## Phosphotransferase (HXK1) in Entamoeba histolytica [Q27647]

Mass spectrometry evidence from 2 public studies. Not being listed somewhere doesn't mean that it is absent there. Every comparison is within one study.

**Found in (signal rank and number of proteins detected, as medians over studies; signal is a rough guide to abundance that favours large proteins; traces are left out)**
cultured cells | #86 of 1800 (1 study)
3D intestinal model (Homo sapiens with Entamoeba histolytica) | #690 of 1200 (1 study)

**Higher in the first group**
Entamoeba histolytica infection vs uninfected — 3D intestinal tissue model of human colon — quantified only in infected (n=3)